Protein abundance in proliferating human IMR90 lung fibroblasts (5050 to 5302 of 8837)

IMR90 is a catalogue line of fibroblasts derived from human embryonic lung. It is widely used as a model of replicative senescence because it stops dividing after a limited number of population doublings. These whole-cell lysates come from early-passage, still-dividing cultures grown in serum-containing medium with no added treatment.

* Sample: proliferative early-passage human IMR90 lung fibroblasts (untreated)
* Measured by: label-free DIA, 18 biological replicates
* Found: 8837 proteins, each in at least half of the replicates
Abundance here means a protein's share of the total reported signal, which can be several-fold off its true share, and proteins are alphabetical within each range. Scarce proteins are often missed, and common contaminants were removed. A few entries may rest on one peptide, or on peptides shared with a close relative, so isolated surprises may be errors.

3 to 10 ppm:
ABHD5 [Q8WTS1]; ACBD5 [Q5T8D3]; ACSF3 [Q4G176]; AFF4 [Q9UHB7]; AGA [P20933]; AGAP3 [Q96P47]; AGPAT3 [Q9NRZ7]; AKAP8L [Q9ULX6]; ANKRD44 [Q8N8A2]; AP1G2 [O75843]; AP5S1 [Q9NUS5]; AP5Z1 [O43299]; APPBP2 [Q92624]; ARL5B [Q96KC2]; ARL6IP4 [Q66PJ3]; ASF1B [Q9NVP2]; ASPM [Q8IZT6]; ASS1 [P00966]; ATG101 [Q9BSB4]; AZGP1 [P25311]; BAK1 [Q16611]; BCKDK [O14874]; BCL9L [Q86UU0]; BIN1 [O00499]; BLTP3B [A0JNW5]; BPHL [Q86WA6]; BSDC1 [Q9NW68].
C1GALT1 [Q9NS00]; C4orf3; CAMKK2 [Q96RR4]; CASP8 [Q14790]; CCDC137 [Q6PK04]; CCDC80 [Q76M96]; CCDC92 [Q53HC0]; CCNDBP1 [O95273]; CD109 [Q6YHK3]; CD68 [P34810]; CEP131 [Q9UPN4]; CEP44 [Q9C0F1]; CERK [Q8TCT0]; CHIC2 [Q9UKJ5]; CHML [P26374]; CHPF [Q8IZ52]; CKS1B [P61024]; CLCN3 [P51790]; CLDND1 [Q9NY35]; CLSTN1 [O94985]; CMTR2 [Q8IYT2]; COL18A1 [P39060]; COX6A1 [P12074]; CPSF4 [O95639]; CSNK1E [P49674]; CYP2U1 [Q7Z449]; DDX31 [Q9H8H2].
DGUOK [Q16854]; DNAJC19 [Q96DA6]; DNAJC25 [Q9H1X3]; DNTTIP1 [Q9H147]; DUSP14 [O95147]; EGLN1 [Q9GZT9]; EIF1AX [P47813]; ELP6 [Q0PNE2]; EMC6 [Q9BV81]; ENDOG [Q14249]; EP400 [Q96L91]; ERCC1 [P07992]; ETNK1 [Q9HBU6]; EVL [Q9UI08]; EYA3 [Q99504]; F10 [P00742]; FAM162B [Q5T6X4]; FAM3A [P98173]; FARS2 [O95363]; FCF1 [Q9Y324]; FEZ2 [Q9UHY8]; FIG4 [Q92562]; FLCN [Q8NFG4]; FOXC2 [Q99958]; FOXF1 [Q12946]; FUNDC2 [Q9BWH2]; GARRE1 [O15063].
GGA2 [Q9UJY4]; GGA3 [Q9NZ52]; GPAT4 [Q86UL3]; GPCPD1 [Q9NPB8]; GPN3 [Q9UHW5]; GSTM4 [Q03013]; HDAC3 [O15379]; HDAC4 [P56524]; HEATR5A [Q86XA9]; HECTD4 [Q9Y4D8]; HINT3 [Q9NQE9]; HMCES [Q96FZ2]; HMG20A [Q9NP66]; IFI35 [P80217]; IFRD2 [Q12894]; IL7R [P16871]; INPP5A [Q14642]; INTS8 [Q75QN2]; INTS9 [Q9NV88]; IRAK3 [Q9Y616]; KATNAL1 [Q9BW62]; KCMF1 [Q9P0J7]; L3MBTL3 [Q96JM7]; LTBR [P36941]; LYRM7 [Q5U5X0]; MAPK15 [Q8TD08]; MAPKAP1 [Q9BPZ7].
MAPKAPK3 [Q16644]; MAU2 [Q9Y6X3]; MAX [P61244]; MED25 [Q71SY5]; MED27 [Q6P2C8]; MGME1 [Q9BQP7]; MIB1 [Q86YT6]; MMP1 [P03956]; MPI [P34949]; MTHFSD [Q2M296]; NAA16 [Q6N069]; NAGA [P17050]; NAGLU [P54802]; NAT1 [P18440]; NAT14 [Q8WUY8]; NDUFA1 [O15239]; NELFE [P18615]; NFIL3 [Q16649]; NGDN [Q8NEJ9]; NIPBL [Q6KC79]; NOMO1 [Q15155]; NRP2 [O60462]; ORC2 [Q13416]; ORC4 [O43929]; OSBPL2 [Q9H1P3]; OSGEP [Q9NPF4]; PARP14 [Q460N5].
PDF [Q9HBH1]; PDZD11 [Q5EBL8]; PDZRN3 [Q9UPQ7]; PEX5 [P50542]; PGM5 [Q15124]; PHKA2 [P46019]; PIK3CA [P42336]; PIK3R2 [O00459]; PLD2 [O14939]; PLEKHA5 [Q9HAU0]; PLEKHF2 [Q9H8W4]; POLR2I [P36954]; POLR3A [O14802]; POLR3D [P05423]; PPIL2 [Q13356]; PPP1R13L [Q8WUF5]; PPP2R5B [Q15173]; PRDM8 [Q9NQV8]; PRMT7 [Q9NVM4]; PRPF18 [Q99633]; PSEN1 [P49768]; PSMG4 [Q5JS54]; PTEN [P60484]; PTGFRN [Q9P2B2]; PTGR2 [Q8N8N7]; PTPMT1 [Q8WUK0]; PTPRK [Q15262].
PTPRS [Q13332]; RAD1 [O60671]; RAP2A [P10114]; RBL1 [P28749]; RBP1 [P09455]; RGN [Q15493]; RHBDD2 [Q6NTF9]; RNASEH2B [Q5TBB1]; RNF220 [Q5VTB9]; RPAIN [Q86UA6]; RRN3 [Q9NYV6]; RUFY2 [Q8WXA3]; S1PR1 [P21453]; SAMD1 [Q6SPF0]; SCAF1 [Q9H7N4]; SCRN3 [Q0VDG4]; SDHAF2 [Q9NX18]; SEC22A [Q96IW7]; SELENOS [Q9BQE4]; SEMA3A [Q14563]; SEMA3C [Q99985]; SEPTIN6 [Q14141]; SETDB1 [Q15047]; SGF29 [Q96ES7]; SHMT1 [P34896]; SHROOM3 [Q8TF72]; SIN3B [O75182].
SIRT1 [Q96EB6]; SIRT6 [Q8N6T7]; SLC16A2 [P36021]; SLC25A16 [P16260]; SLC31A1 [O15431]; SLC9A6 [Q92581]; SMARCD3 [Q6STE5]; SMIM12 [Q96EX1]; SMIM7 [Q9BQ49]; SOGA1; SORT1 [Q99523]; SPECC1L [Q69YQ0]; SPEN [Q96T58]; SPRY4 [Q9C004]; SRBD1 [Q8N5C6]; SRCAP [Q6ZRS2]; STC2 [O76061]; STK4 [Q13043]; STOML1 [Q9UBI4]; SYNPO [Q8N3V7]; SYNRG [Q9UMZ2]; SYTL2 [Q9HCH5]; TACC3 [Q9Y6A5]; TARS3 [A2RTX5]; TASOR2 [Q5VWN6]; TBC1D2B [Q9UPU7]; TDP2 [O95551].
TDRD7 [Q8NHU6]; TEX30 [Q5JUR7]; TFDP1 [Q14186]; THOC7 [Q6I9Y2]; TIMM29 [Q9BSF4]; TIMP2 [P16035]; TJAP1 [Q5JTD0]; TMEM115 [Q12893]; TMEM127 [O75204]; TNFRSF12A [Q9NP84]; TOX4 [O94842]; TRAF6 [Q9Y4K3]; TRIM22 [Q8IYM9]; TRIM41 [Q8WV44]; TRMT10A [Q8TBZ6]; TTC13 [Q8NBP0]; TTC17 [Q96AE7]; TTC28 [Q96AY4]; TTI2 [Q6NXR4]; TTK [P33981]; TUBGCP6 [Q96RT7]; UBQLN4 [Q9NRR5]; WAPL [Q7Z5K2]; WDR70 [Q9NW82]; WIPF2 [Q8TF74]; WIPI1 [Q5MNZ9]; WWTR1 [Q9GZV5].
XDH [P47989]; XPC [Q01831]; XYLB [O75191]; XYLT2 [Q9H1B5]; YES1 [P07947]; YPEL5 [P62699]; ZDHHC9 [Q9Y397]; ZER1 [Q7Z7L7]; ZGPAT [Q8N5A5]; ZSWIM8 [A7E2V4].